== Macaca mulatta MAP1B, Microtubule associated protein 1B ==

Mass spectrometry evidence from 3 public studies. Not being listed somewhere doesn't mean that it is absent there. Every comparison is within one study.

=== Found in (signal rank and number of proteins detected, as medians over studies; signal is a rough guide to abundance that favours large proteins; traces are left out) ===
- hippocampus  rank 180 of 5800 (1 study)
- aortic arch  rank 280 of 4800 (1 study)
- dorsolateral prefrontal cortex  rank 190 of 1100 (1 study)
- entorhinal cortex  rank 230 of 1300 (1 study)
- primary visual cortex  rank 240 of 1200 (1 study)
- femoral artery  rank 560 of 3500 (1 study)

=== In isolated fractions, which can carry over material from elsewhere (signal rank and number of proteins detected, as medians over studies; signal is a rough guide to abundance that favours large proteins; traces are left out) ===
- prefrontal cortex, heat-stable fraction  rank 4 of 1200 (1 study)